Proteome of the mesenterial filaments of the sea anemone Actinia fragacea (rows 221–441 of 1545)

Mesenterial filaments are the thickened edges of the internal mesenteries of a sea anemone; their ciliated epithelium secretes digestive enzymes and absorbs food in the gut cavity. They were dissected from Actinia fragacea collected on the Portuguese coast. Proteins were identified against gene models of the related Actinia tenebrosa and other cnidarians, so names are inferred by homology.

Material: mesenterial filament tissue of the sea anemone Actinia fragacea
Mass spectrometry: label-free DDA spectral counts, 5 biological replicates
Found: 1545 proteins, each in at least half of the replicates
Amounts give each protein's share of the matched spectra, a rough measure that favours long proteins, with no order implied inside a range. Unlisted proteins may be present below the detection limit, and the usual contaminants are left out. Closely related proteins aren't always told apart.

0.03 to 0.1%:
Symbol	Name
A0A6P8HC43	Actinia tenebrosa protease inhibitors
LOC116286217	Sushi, von Willebrand factor type A, EGF and pentraxin domain-containing protein 1-like isoform X1
LOC116286467	14-3-3-like protein 2
LOC116286470	Lysosomal aspartic protease-like
LOC116286477	ZP domain-containing protein-like
LOC116286507	Large ribosomal subunit protein eL30
LOC116286565	50 kDa hatching enzyme-like
LOC116286781	Myotrophin-like
LOC116286817	Propionyl-CoA carboxylase beta chain, mitochondrial
LOC116287174	Death-associated protein 1-like
LOC116287250	Metalloendopeptidase
LOC116287309	60S ribosomal protein L23a-like
LOC116287348	High mobility group protein B1-like isoform X1
LOC116287354	Small ribosomal subunit protein eS1
LOC116287567	T-complex protein 1 subunit delta
LOC116287637	Glyoxylate reductase/hydroxypyruvate reductase
LOC116287952	Glucosidase 2 subunit beta
LOC116288205	NACHT domain- and WD repeat-containing protein 1-like isoform X1
LOC116288228	Inorganic pyrophosphatase
LOC116288248	T-complex protein 1 subunit alpha
LOC116288312	Hsc70-interacting protein-like isoform X1
LOC116288374	Malate dehydrogenase
LOC116288406	Small nuclear ribonucleoprotein Sm D2
LOC116288450	Glyoxalase 3-like
LOC116288607	Uncharacterized protein LOC116288607
LOC116288718	Acyl-coenzyme A oxidase
LOC116288807	4-hydroxyphenylpyruvate dioxygenase
LOC116288931	Flotillin-2a-like
LOC116289169	Proteasome subunit beta
LOC116289245	50 kDa hatching enzyme-like
LOC116289686	Apoptotic chromatin condensation inducer in the nucleus-like isoform X1
LOC116289900	Uncharacterized protein LOC116289900
LOC116289909	ATP synthase subunit b
LOC116289924	Carboxypeptidase Q
LOC116290008	Uncharacterized protein LOC116290008
LOC116290094	Dolichyl-diphosphooligosaccharide--protein glycosyltransferase subunit 2
LOC116290098	Uncharacterized protein LOC116290098
LOC116290232	Uncharacterized protein LOC116290232
LOC116290246	Transgelin-3-like
LOC116290694	T-complex protein 1 subunit theta
LOC116290783	threonine--tRNA ligase
LOC116290948	cystathionine gamma-lyase
LOC116291179	Hatching enzyme-like
LOC116291215	dynein beta chain, ciliary-like
LOC116291292	Alpha-adducin-like
LOC116291322	Phosphatidylinositol-binding clathrin assembly protein LAP-like
LOC116291825	Prefoldin subunit 2-like
LOC116291843	Sushi, von Willebrand factor type A, EGF and pentraxin domain-containing protein 1-like
LOC116291868	La-related protein 1B-like
LOC116291872	Caltractin
LOC116291913	Uncharacterized protein LOC116291913
LOC116291956	Clathrin light chain
LOC116292009	ES1 protein homolog, mitochondrial-like
LOC116292641	AP complex subunit beta
LOC116292711	Reticulon-like protein
LOC116292790	Acyl-CoA dehydrogenase family member 10-like
LOC116293061	Intraflagellar transport protein 74 homolog
LOC116293198	Uncharacterized protein LOC116293198
LOC116293217	Splicing factor 3B subunit 1
LOC116293307	Cathepsin B-like
LOC116293607	Glutamic acid-rich protein-like
LOC116293629	40S ribosomal protein S21
LOC116293802	Medium-chain specific acyl-CoA dehydrogenase, mitochondrial
LOC116293864	Src substrate cortactin-like
LOC116293885	26S proteasome regulatory subunit 7
LOC116293919	Myb-like protein X
LOC116293930	RNA helicase
LOC116293970	Coronin
LOC116294059	Serine/threonine-protein kinase Sgk1-like isoform X1
LOC116294151	Elongation factor 1-alpha
LOC116294251	peptidylprolyl isomerase
LOC116294387	fumarate hydratase
LOC116294454	Citrate synthase
LOC116294630	Late histone H1-like
LOC116294631	Large ribosomal subunit protein uL22
LOC116294644	E1 ubiquitin-activating enzyme
LOC116294664	Uncharacterized protein LOC116294664 isoform X1
LOC116294760	Myotrophin-like
LOC116294800	Splicing factor 3A subunit 1
LOC116294897	Proteasome subunit alpha type
LOC116295159	Uncharacterized protein LOC116295159
LOC116295164	Uncharacterized protein LOC116295164
LOC116295265	creatine kinase
LOC116295370	Aminopeptidase
LOC116295375	Rho GDP-dissociation inhibitor 3
LOC116295459	Fumarylacetoacetase
LOC116295505	Cytochrome b-c1 complex subunit 6, mitochondrial-like
LOC116295567	40S ribosomal protein S19-like
LOC116295635	40S ribosomal protein S26
LOC116295656	UPF0577 protein KIAA1324-like
LOC116295914	40S ribosomal protein S12
LOC116295917	Bleomycin hydrolase
LOC116296187	Proteasome subunit beta
LOC116296195	Uncharacterized protein LOC116296195
LOC116296390	Scaffold attachment factor B1-like isoform X1
LOC116296482	Allograft inflammatory factor 1-like isoform X1
LOC116296688	Uncharacterized protein LOC116296688
LOC116296722	Uncharacterized protein LOC116296722
LOC116296725	Integrin beta
LOC116296732	10 kDa heat shock protein, mitochondrial
LOC116297120	Sperm flagellar protein 2-like
LOC116297251	Large ribosomal subunit protein uL30
LOC116297513	Thimet oligopeptidase-like
LOC116297538	Dynein axonemal light chain 1
LOC116297553	Nucleoside diphosphate kinase
LOC116297726	Large ribosomal subunit protein uL18
LOC116297737	Elastase-1-like
LOC116297861	Cytochrome c oxidase subunit 4 isoform 1, mitochondrial-like
LOC116297910	Uncharacterized protein LOC116297910
LOC116298102	Ribosomal protein
LOC116298244	H(+)-transporting two-sector ATPase
LOC116298362	Acyl-CoA-binding protein-like
LOC116298417	Equistatin
LOC116298439	Enoyl-CoA hydratase, mitochondrial
LOC116298539	Voltage-dependent anion-selective channel protein 2-like
LOC116298675	Actin-interacting protein 1
LOC116298753	Tauropine dehydrogenase-like
LOC116298780	Sushi, von Willebrand factor type A, EGF and pentraxin domain-containing protein 1-like
LOC116298808	Cullin-associated NEDD8-dissociated protein 1-like isoform X1
LOC116298880	Small ribosomal subunit protein uS4
LOC116298933	Metalloendopeptidase
LOC116299016	Calcium-transporting ATPase
LOC116299159	S-methyl-5'-thioadenosine phosphorylase
LOC116299207	methylmalonyl-CoA mutase
LOC116299225	Proteasome subunit beta
LOC116299279	Fructose-1,6-bisphosphatase isozyme 2
LOC116299336	Uncharacterized protein LOC116299336
LOC116299558	Small ribosomal subunit protein uS15
LOC116299620	Deleted in malignant brain tumors 1 protein-like
LOC116299632	Calcium-binding protein LPS1-alpha-like
LOC116299823	Counting factor 60-like
LOC116299976	Protein disulfide-isomerase
LOC116300074	LIM and SH3 domain protein Lasp-like
LOC116300255	Nucleobindin-2-like
LOC116300296	serine--tRNA ligase
LOC116300345	beta-N-acetylhexosaminidase
LOC116300389	Charged multivesicular body protein 4b-like
LOC116300544	Proteasome subunit alpha type
LOC116300557	Proteasome subunit alpha type
LOC116300735	Uncharacterized protein LOC116300735
LOC116301142	14-3-3-like protein 2
LOC116301183	Metalloendopeptidase
LOC116301225	Sorting nexin
LOC116301274	Creatine kinase B-type-like
LOC116301464	Cilia- and flagella-associated protein 45
LOC116301526	Methanethiol oxidase
LOC116301660	Rab GDP dissociation inhibitor
LOC116301669	60S ribosomal protein L18a
LOC116301688	Plasminogen activator inhibitor 1 RNA-binding protein-like isoform X1
LOC116301898	Adenylate kinase
LOC116302199	U5 small nuclear ribonucleoprotein 200 kDa helicase
LOC116302200	T-complex protein 1 subunit eta
LOC116302201	Fumarylacetoacetate hydrolase domain-containing protein 2-like
LOC116302270	Fasciclin-2-like isoform X1
LOC116302305	Heterogeneous nuclear ribonucleoprotein R-like
LOC116302321	15-oxoprostaglandin 13-reductase
LOC116302375	(S)-3-amino-2-methylpropionate transaminase
LOC116302489	Angiotensin-converting enzyme
LOC116302651	Y-box-binding protein 1-like
LOC116302796	Caprin-1-like
LOC116302853	AP-2 complex subunit alpha
LOC116303099	Aminopeptidase
LOC116303199	Uncharacterized protein LOC116303199
LOC116303311	Uncharacterized protein LOC116303311
LOC116303662	Aminopeptidase
LOC116303935	S-adenosylmethionine synthase
LOC116303950	Homogentisate 1,2-dioxygenase
LOC116303995	RNA helicase
LOC116304091	Universal stress protein A-like protein
LOC116304107	Protein DEK-like
LOC116304116	Trifunctional enzyme subunit alpha, mitochondrial
LOC116304347	Sushi, von Willebrand factor type A, EGF and pentraxin domain-containing protein 1-like
LOC116304372	High mobility group protein B1-like
LOC116304410	Triosephosphate isomerase
LOC116304635	dihydroxy-acid dehydratase
LOC116304662	Neutral and basic amino acid transport protein rBAT-like
LOC116304669	Bifunctional purine biosynthesis protein ATIC
LOC116304908	60S ribosomal protein L18-like
LOC116305174	Metalloendopeptidase
LOC116305227	Uncharacterized protein LOC116305227
LOC116305289	Oligomycin sensitivity conferral protein
LOC116305449	Mitochondrial-processing peptidase subunit beta
LOC116305451	Proteasome subunit alpha type
LOC116305672	Uncharacterized protein LOC116305672
LOC116305716	creatine kinase
LOC116305801	glutamate carboxypeptidase II
LOC116305890	10-formyltetrahydrofolate dehydrogenase
LOC116306131	Methylmalonyl-CoA epimerase, mitochondrial
LOC116306146	Peroxiredoxin-5
LOC116306158	Serine-arginine protein 55-like
LOC116306207	Metalloendopeptidase
LOC116306260	Dipeptidyl peptidase 3
LOC116306277	Carbonic anhydrase
LOC116306322	Myosin light chain 3, skeletal muscle isoform-like
LOC116306377	Cysteine and glycine-rich protein 1-like
LOC116306387	Fimbrin
LOC116306406	Proteasome subunit beta
LOC116306425	Uncharacterized protein LOC116306425 isoform X1
LOC116306475	Carboxypeptidase B-like
LOC116306524	Myosin-2 essential light chain-like
LOC116306804	Tropomyosin-1-like
LOC116306811	Uncharacterized protein LOC116306811
LOC116306814	Prosaposin-like
LOC116306819	Apoptosis inhibitor 5-like
LOC116306822	Small ribosomal subunit protein uS9
LOC116306884	Histone H2A
LOC116306921	40S ribosomal protein S10-like
LOC116307209	Ropporin-1-like protein
LOC116307235	Malate synthase
LOC116307993	Chymotrypsinogen B-like
LOC116308215	Uncharacterized protein LOC116308215
LOC116308487	Serine/threonine-protein phosphatase
LOC116308551	Amine oxidase
LOC116308665	Flotillin-1-like
LOC116308666	40S ribosomal protein S5
LOC116308679	Guanylate-binding protein 2-like
LOC116308764	Lysosomal alpha-glucosidase-like
LOC116308768	Hephaestin-like protein isoform X1
LOC116308865	Glutamic acid-rich protein-like
LOC116308881	60S ribosomal protein L10-like
LOC116309065	Calmodulin-like isoform X1